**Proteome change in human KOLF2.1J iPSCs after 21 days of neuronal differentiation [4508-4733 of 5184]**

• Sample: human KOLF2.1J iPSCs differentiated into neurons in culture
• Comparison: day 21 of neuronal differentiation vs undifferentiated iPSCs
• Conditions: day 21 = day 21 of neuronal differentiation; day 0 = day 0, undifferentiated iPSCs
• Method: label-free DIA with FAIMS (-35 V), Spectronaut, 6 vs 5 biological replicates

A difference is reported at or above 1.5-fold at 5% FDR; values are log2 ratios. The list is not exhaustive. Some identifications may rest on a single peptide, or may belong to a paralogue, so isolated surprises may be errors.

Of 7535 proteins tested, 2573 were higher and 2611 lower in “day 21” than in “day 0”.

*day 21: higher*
• MTSS2 (Protein MTSS 2)	+0.9, 6/6 agree
• TSC2 (Tuberin)	+0.9, 6/6 agree
• PFKL (ATP-dependent 6-phosphofructokinase, liver type)	+0.9, 6/6 agree
• RMDN3 (Regulator of microtubule dynamics protein 3)	+0.9, 6/6 agree
• LOXL1 (Lysyl oxidase homolog 1)	+0.8, 5/5 agree
• PIGS (GPI-anchor transamidase component PIGS)	+0.8, 6/6 agree
• CCDC82 (Coiled-coil domain-containing protein 82)	+0.8, 6/6 agree
• RPTOR (Regulatory-associated protein of mTOR)	+0.8, 6/6 agree
• ECEL1 (Endothelin-converting enzyme-like 1)	+0.8, 5/5 agree
• MAP1S (Microtubule-associated protein 1S)	+0.8, 6/6 agree
• SORCS3 (VPS10 domain-containing receptor SorCS3)	+0.8, 4/4 agree
• GAPVD1 (GTPase-activating protein and VPS9 domain-containing protein 1)	+0.8, 6/6 agree
• SRGAP2 (SLIT-ROBO Rho GTPase-activating protein 2)	+0.8, 6/6 agree
• CPT2 (Carnitine O-palmitoyltransferase 2, mitochondrial)	+0.8, 6/6 agree
• SLAIN2 (SLAIN motif-containing protein 2)	+0.8, 6/6 agree
• RAP1B (Ras-related protein Rap-1b)	+0.8, 6/6 agree
• MT-ND3 (NADH-ubiquinone oxidoreductase chain 3)	+0.8, 6/6 agree
• VPS41 (Vacuolar protein sorting-associated protein 41 homolog)	+0.8, 6/6 agree
• PHPT1 (14 kDa phosphohistidine phosphatase)	+0.8, 6/6 agree
• ZNF148 (Zinc finger protein 148)	+0.8, 6/6 agree
• TFG (Protein TFG)	+0.8, 6/6 agree
• ATP5PB (ATP synthase peripheral stalk subunit b, mitochondrial)	+0.8, 6/6 agree
• PSMB5 (Proteasome subunit beta type-5)	+0.8, 6/6 agree
• AP3S1 (AP complex subunit sigma)	+0.8, 6/6 agree
• CDC42EP2 (Cdc42 effector protein 2)	+0.8, 2/2 agree
• EXOC6B (Exocyst complex component 6B)	+0.8, 6/6 agree
• ELMO2 (Engulfment and cell motility protein 2)	+0.8, 6/6 agree
• NUDT11 (Diphosphoinositol polyphosphate phosphohydrolase 3-beta)	+0.8, 6/6 agree
• UBXN6 (UBX domain-containing protein 6)	+0.8, 6/6 agree
• TEX264 (Testis-expressed protein 264)	+0.8, 6/6 agree
• ZNF776 (Zinc finger protein 776)	+0.8, 5/6 agree
• SUGP2 (SURP and G-patch domain-containing protein 2)	+0.8, 6/6 agree
• COX5B (Cytochrome c oxidase subunit 5B, mitochondrial)	+0.8, 6/6 agree
• ZDHHC4 (Palmitoyltransferase ZDHHC4)	+0.8, 6/6 agree
• ARPP19 (cAMP-regulated phosphoprotein 19)	+0.8, 6/6 agree
• MTX2 (Metaxin-2)	+0.8, 6/6 agree
• AARSD1 (Alanyl-tRNA editing protein Aarsd1)	+0.8, 6/6 agree
• ZNF697 (Zinc finger protein 697)	+0.8, 6/6 agree
• RTN2 (Reticulon-2)	+0.8, 6/6 agree
• C2CD2 (C2 domain-containing protein 2)	+0.8, 6/6 agree
• MT-CO2 (Cytochrome c oxidase subunit 2)	+0.8, 6/6 agree
• APPL2 (DCC-interacting protein 13-beta)	+0.8, 6/6 agree
• ESD (S-formylglutathione hydrolase)	+0.8, 6/6 agree
• VPS45 (Vacuolar protein sorting-associated protein 45)	+0.8, 6/6 agree
• AGK (Acylglycerol kinase, mitochondrial)	+0.8, 6/6 agree
• TRAPPC4 (Trafficking protein particle complex subunit 4)	+0.8, 6/6 agree
• TP53BP1 (TP53-binding protein 1)	+0.8, 6/6 agree
• ANKS1A (Ankyrin repeat and SAM domain-containing protein 1A)	+0.8, 6/6 agree
• HIGD2A (HIG1 domain family member 2A, mitochondrial)	+0.8, 5/6 agree
• PPP2R1A (Serine/threonine-protein phosphatase 2A 65 kDa regulatory subunit A alpha isoform)	+0.8, 6/6 agree
• RPS6KB1 (Ribosomal protein S6 kinase beta-1)	+0.8, 6/6 agree
• CASTOR2 (Cytosolic arginine sensor for mTORC1 subunit 2)	+0.8, 6/6 agree
• GPRASP2 (G-protein coupled receptor-associated sorting protein 2)	+0.8, 6/6 agree
• VPS39 (Vam6/Vps39-like protein)	+0.8, 6/6 agree
• GK (Glycerol kinase)	+0.8, 6/6 agree
• BICD1 (Protein bicaudal D homolog 1)	+0.8, 6/6 agree
• KLHL9 (Kelch-like protein 9)	+0.8, 6/6 agree
• INO80E (INO80 complex subunit E)	+0.8, 6/6 agree
• COX4I1 (Cytochrome c oxidase subunit 4 isoform 1, mitochondrial)	+0.8, 6/6 agree
• INPP5K (Inositol polyphosphate 5-phosphatase K)	+0.8, 6/6 agree
• SLC25A1 (Tricarboxylate transport protein, mitochondrial)	+0.8, 6/6 agree
• GTPBP3 (5-taurinomethyluridine-[tRNA] synthase subunit GTPB3, mitochondrial)	+0.8, 6/6 agree
• ARPC5L (Actin-related protein 2/3 complex subunit 5-like protein)	+0.8, 6/6 agree
• CLCN3 (H(+)/Cl(-) exchange transporter 3)	+0.8, 6/6 agree
• SPAST (Spastin)	+0.8, 6/6 agree
• HIC2 (Hypermethylated in cancer 2 protein)	+0.8, 6/6 agree
• RAB5A (Ras-related protein Rab-5A)	+0.8, 6/6 agree
• NDUFS1 (NADH-ubiquinone oxidoreductase 75 kDa subunit, mitochondrial)	+0.8, 6/6 agree
• ATP5F1D (ATP synthase F(1) complex subunit delta, mitochondrial)	+0.8, 5/5 agree
• NCK2 (Cytoplasmic protein NCK2)	+0.8, 6/6 agree
• NARS2 (Asparaginyl-tRNA synthetase)	+0.8, 6/6 agree
• ARG2 (Arginase-2, mitochondrial)	+0.8, 6/6 agree
• GDE1 (Glycerophosphodiester phosphodiesterase 1)	+0.8, 5/5 agree
• ALDH3A2 (Aldehyde dehydrogenase family 3 member A2)	+0.8, 6/6 agree
• DLD (Dihydrolipoyl dehydrogenase, mitochondrial)	+0.8, 6/6 agree
• KLHL11 (Kelch-like protein 11)	+0.8, 6/6 agree
• ATE1 (Arginyl-tRNA--protein transferase 1)	+0.8, 6/6 agree
• EMC6 (ER membrane protein complex subunit 6)	+0.8, 6/6 agree
• UNC5B (Netrin receptor UNC5B)	+0.8, 6/6 agree
• APBB1 (Amyloid beta precursor protein binding family B member 1)	+0.8, 6/6 agree
• PGS1 (CDP-diacylglycerol--glycerol-3-phosphate 3-phosphatidyltransferase, mitochondrial)	+0.8, 6/6 agree
• GPD2 (Glycerol-3-phosphate dehydrogenase, mitochondrial)	+0.8, 6/6 agree
• TUBGCP6 (Gamma-tubulin complex component 6)	+0.8, 6/6 agree
• PTPA (Serine/threonine-protein phosphatase 2A activator)	+0.8, 6/6 agree
• RAB39A (Ras-related protein Rab-39A)	+0.8, 6/6 agree
• KCTD17 (BTB/POZ domain-containing protein KCTD17)	+0.8, 4/4 agree
• RCAN1 (Calcipressin-1)	+0.8, 4/4 agree
• GSTO1 (Glutathione S-transferase omega-1)	+0.8, 6/6 agree
• IMPDH1 (Inosine-5'-monophosphate dehydrogenase 1)	+0.8, 6/6 agree
• WASHC1/WASH3P/WASH2P (WASH complex subunit 1)	+0.8, 6/6 agree
• GLB1 (Beta-galactosidase)	+0.8, 6/6 agree
• EDEM3 (ER degradation-enhancing alpha-mannosidase-like protein 3)	+0.8, 6/6 agree
• EXOC1 (Exocyst complex component 1)	+0.8, 6/6 agree
• CAPZB (F-actin-capping protein subunit beta)	+0.8, 6/6 agree
• JAGN1 (Protein jagunal homolog 1)	+0.8, 6/6 agree
• ADRM1 (Proteasomal ubiquitin receptor ADRM1)	+0.8, 6/6 agree
• GRHPR (Glyoxylate reductase/hydroxypyruvate reductase)	+0.8, 6/6 agree
• PPP2R2A (Serine/threonine-protein phosphatase 2A 55 kDa regulatory subunit B alpha isoform)	+0.8, 6/6 agree
• FLYWCH2 (FLYWCH family member 2)	+0.8, 6/6 agree
• TRA2A (Transformer-2 protein homolog alpha)	+0.8, 6/6 agree
• FLOT2 (Flotillin-2)	+0.8, 6/6 agree
• ABCD1 (ATP-binding cassette sub-family D member 1)	+0.8, 6/6 agree
• RSBN1 (Lysine-specific demethylase 9)	+0.8, 6/6 agree
• USP5 (Ubiquitin carboxyl-terminal hydrolase 5)	+0.8, 6/6 agree
• DNAJA4 (DnaJ homolog subfamily A member 4)	+0.8, 5/6 agree
• GYS1 (Glycogen [starch] synthase, muscle)	+0.8, 6/6 agree
• NIPSNAP2 (Protein NipSnap homolog 2)	+0.8, 6/6 agree
• DAGLB (Diacylglycerol lipase-beta)	+0.8, 6/6 agree
• GOPC (Golgi-associated PDZ and coiled-coil motif-containing protein)	+0.8, 6/6 agree
• ALG2 (Alpha-1,3/1,6-mannosyltransferase ALG2)	+0.8, 6/6 agree
• PXK (PX domain-containing protein kinase-like protein)	+0.8, 6/6 agree
• CARMIL2 (Capping protein, Arp2/3 and myosin-I linker protein 2)	+0.8, 6/6 agree
• PLCG1 (1-phosphatidylinositol 4,5-bisphosphate phosphodiesterase gamma-1)	+0.8, 6/6 agree

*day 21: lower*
• DFFA (DNA fragmentation factor subunit alpha)	-0.8, 6/6 agree
• GID8 (Glucose-induced degradation protein 8 homolog)	-0.8, 4/5 agree
• ARHGAP1 (Rho GTPase-activating protein 1)	-0.8, 6/6 agree
• SLC25A17 (Peroxisomal membrane protein PMP34)	-0.8, 6/6 agree
• ERAL1 (GTPase Era, mitochondrial)	-0.8, 6/6 agree
• PSME2 (Proteasome activator complex subunit 2)	-0.8, 6/6 agree
• JPT2 (Jupiter microtubule associated homolog 2)	-0.8, 6/6 agree
• LAP3 (Cytosol aminopeptidase)	-0.8, 6/6 agree
• AAGAB (Alpha- and gamma-adaptin-binding protein p34)	-0.8, 6/6 agree
• SRRM1 (Serine/arginine repetitive matrix protein 1)	-0.8, 5/6 agree
• KPNB1 (Importin subunit beta-1)	-0.8, 6/6 agree
• MTF2 (Metal-response element-binding transcription factor 2)	-0.8, 6/6 agree
• PRKAR1A (cAMP-dependent protein kinase type I-alpha regulatory subunit)	-0.8, 6/6 agree
• USF2 (Upstream stimulatory factor 2)	-0.8, 6/6 agree
• CGRRF1 (Cell growth regulator with RING finger domain protein 1)	-0.8, 2/2 agree
• EXOSC4 (Exosome complex component RRP41)	-0.8, 6/6 agree
• SMYD5 (Protein-lysine N-trimethyltransferase SMYD5)	-0.8, 6/6 agree
• SHROOM2 (Protein Shroom2)	-0.8, 6/6 agree
• SRSF9 (Serine/arginine-rich splicing factor 9)	-0.8, 6/6 agree
• FARS2 (Phenylalanine--tRNA ligase, mitochondrial)	-0.8, 6/6 agree
• ARHGEF2 (Rho guanine nucleotide exchange factor 2)	-0.8, 6/6 agree
• EIF4E2 (Eukaryotic translation initiation factor 4E type 2)	-0.8, 6/6 agree
• RPS8 (Small ribosomal subunit protein eS8)	-0.8, 6/6 agree
• PRCC (Proline-rich protein PRCC)	-0.8, 6/6 agree
• PPID (Peptidyl-prolyl cis-trans isomerase D)	-0.8, 6/6 agree
• CPOX (Oxygen-dependent coproporphyrinogen-III oxidase, mitochondrial)	-0.8, 6/6 agree
• RBBP6 (E3 ubiquitin-protein ligase RBBP6)	-0.8, 6/6 agree
• NOP10 (H/ACA ribonucleoprotein complex subunit 3)	-0.8, 6/6 agree
• TACO1 (Translational activator of cytochrome c oxidase 1)	-0.8, 6/6 agree
• SNRPB (Small nuclear ribonucleoprotein-associated proteins B and B')	-0.8, 6/6 agree
• RPP30 (Ribonuclease P protein subunit p30)	-0.8, 6/6 agree
• GTF2F2 (General transcription factor IIF subunit 2)	-0.8, 6/6 agree
• SEC23IP (SEC23-interacting protein)	-0.8, 6/6 agree
• RXRB (Retinoic acid receptor RXR-beta)	-0.8, 6/6 agree
• DNAJC17 (DnaJ homolog subfamily C member 17)	-0.8, 6/6 agree
• TGOLN2 (Trans-Golgi network integral membrane protein 2)	-0.8, 4/4 agree
• MEMO1 (Protein MEMO1)	-0.8, 6/6 agree
• GATAD2B (Transcriptional repressor p66-beta)	-0.8, 6/6 agree
• STK25 (Serine/threonine-protein kinase 25)	-0.8, 6/6 agree
• XRCC1 (DNA repair protein XRCC1)	-0.8, 6/6 agree
• PWWP2A (PWWP domain-containing protein 2A)	-0.8, 6/6 agree
• ATG5 (Autophagy protein 5)	-0.8, 6/6 agree
• RPL24 (Large ribosomal subunit protein eL24)	-0.8, 5/5 agree
• NAA30 (N-alpha-acetyltransferase 30)	-0.8, 6/6 agree
• UPF1 (Regulator of nonsense transcripts 1)	-0.8, 6/6 agree
• HDGFL2 (Hepatoma-derived growth factor-related protein 2)	-0.8, 6/6 agree
• API5 (Apoptosis inhibitor 5)	-0.8, 6/6 agree
• EXT2 (Exostosin-2)	-0.8, 6/6 agree
• ATG14 (Beclin 1-associated autophagy-related key regulator)	-0.8, 6/6 agree
• CDO1 (Cysteine dioxygenase type 1)	-0.8, 6/6 agree
• MYL6 (Myosin light polypeptide 6)	-0.8, 6/6 agree
• MRPL32 (Large ribosomal subunit protein bL32m)	-0.8, 6/6 agree
• HMGB3 (High mobility group protein B3)	-0.8, 6/6 agree
• GBF1 (Golgi-specific brefeldin A-resistance guanine nucleotide exchange factor 1)	-0.8, 6/6 agree
• XRCC4 (DNA repair protein XRCC4)	-0.8, 6/6 agree
• IKBKB (Inhibitor of nuclear factor kappa-B kinase subunit beta)	-0.8, 6/6 agree
• PRMT5 (Protein arginine N-methyltransferase 5)	-0.8, 6/6 agree
• BRD2 (Bromodomain-containing protein 2)	-0.8, 6/6 agree
• ARCN1 (Coatomer subunit delta)	-0.8, 6/6 agree
• UBTF (Nucleolar transcription factor 1)	-0.8, 6/6 agree
• TRMT2A (tRNA (uracil-5-)-methyltransferase homolog A)	-0.8, 6/6 agree
• RPRD1A (Regulation of nuclear pre-mRNA domain-containing protein 1A)	-0.8, 6/6 agree
• PARP4 (Protein mono-ADP-ribosyltransferase PARP4)	-0.8, 5/5 agree
• PGM3 (Phosphoacetylglucosamine mutase)	-0.8, 6/6 agree
• GCA (Grancalcin)	-0.8, 4/4 agree
• TFIP11 (Tuftelin-interacting protein 11)	-0.8, 6/6 agree
• TPM4 (Tropomyosin alpha-4 chain)	-0.8, 6/6 agree
• SLC5A6 (Sodium-dependent multivitamin transporter)	-0.8, 6/6 agree
• NUP98 (Nuclear pore complex protein Nup98-Nup96)	-0.8, 6/6 agree
• SHPRH (E3 ubiquitin-protein ligase SHPRH)	-0.8, 6/6 agree
• UNC45A (Protein unc-45 homolog A)	-0.8, 6/6 agree
• XPO1 (Exportin-1)	-0.8, 6/6 agree
• ZNF146 (Zinc finger protein OZF)	-0.8, 6/6 agree
• EP400 (E1A-binding protein p400)	-0.8, 6/6 agree
• SLC2A1 (Solute carrier family 2, facilitated glucose transporter member 1)	-0.8, 5/6 agree
• MTCL1 (Microtubule cross-linking factor 1)	-0.8, 4/4 agree
• SLX4 (Structure-specific endonuclease subunit SLX4)	-0.8, 5/5 agree
• RIN1 (Ras and Rab interactor 1)	-0.8, 6/6 agree
• PSMA5 (Proteasome subunit alpha type-5)	-0.8, 6/6 agree
• PSMG3 (Proteasome assembly chaperone 3)	-0.8, 6/6 agree
• ANKRD11 (Ankyrin repeat domain-containing protein 11)	-0.8, 6/6 agree
• NARS1 (Asparagine--tRNA ligase, cytoplasmic)	-0.8, 6/6 agree
• TARBP2 (RISC-loading complex subunit TARBP2)	-0.8, 6/6 agree
• UBE2K (Ubiquitin-conjugating enzyme E2 K)	-0.8, 6/6 agree
• DHRSX (Polyprenol dehydrogenase)	-0.8, 5/5 agree
• EZH2 (Histone-lysine N-methyltransferase EZH2)	-0.8, 5/6 agree
• PARG (Poly(ADP-ribose) glycohydrolase)	-0.8, 6/6 agree
• HAX1 (HCLS1-associated protein X-1)	-0.8, 6/6 agree
• POLR2E (DNA-directed RNA polymerases I, II, and III subunit RPABC1)	-0.8, 6/6 agree
• FCF1 (rRNA-processing protein FCF1 homolog)	-0.8, 6/6 agree
• CNOT9 (CCR4-NOT transcription complex subunit 9)	-0.8, 5/5 agree
• RPUSD3 (Mitochondrial mRNA pseudouridine synthase RPUSD3)	-0.8, 6/6 agree
• LARS1 (Leucine--tRNA ligase, cytoplasmic)	-0.8, 6/6 agree
• SF3B4 (Splicing factor 3B subunit 4)	-0.8, 6/6 agree
• NXN (Nucleoredoxin)	-0.8, 6/6 agree
• RTRAF (RNA transcription, translation and transport factor protein)	-0.8, 6/6 agree
• PRDX4 (Peroxiredoxin-4)	-0.8, 5/6 agree
• SMIM20 (Small integral membrane protein 20)	-0.8, 6/6 agree
• SKP1 (S-phase kinase-associated protein 1)	-0.8, 6/6 agree
• WHR1 (Winged helix repair factor 1)	-0.8, 6/6 agree
• INTS7 (Integrator complex subunit 7)	-0.8, 6/6 agree
• NDRG2 (Protein NDRG2)	-0.8, 6/6 agree
• ANXA5 (Annexin A5)	-0.8, 6/6 agree
• SREK1 (Splicing regulatory glutamic acid and lysine rich protein 1)	-0.8, 6/6 agree
• PAPSS1 (Bifunctional 3'-phosphoadenosine 5'-phosphosulfate synthase 1)	-0.8, 6/6 agree
• GATAD1 (GATA zinc finger domain-containing protein 1)	-0.8, 6/6 agree
• DNAAF10 (Dynein axonemal assembly factor 10)	-0.8, 6/6 agree
• TEX10 (Testis-expressed protein 10)	-0.8, 6/6 agree
• HIRIP3 (HIRA-interacting protein 3)	-0.8, 6/6 agree
• TUBGCP2 (Gamma-tubulin complex component 2)	-0.8, 6/6 agree
• NEDD4 (E3 ubiquitin-protein ligase NEDD4)	-0.8, 4/4 agree
• APIP (Methylthioribulose-1-phosphate dehydratase)	-0.8, 6/6 agree
• SNRNP35 (U11/U12 small nuclear ribonucleoprotein 35 kDa protein)	-0.8, 4/5 agree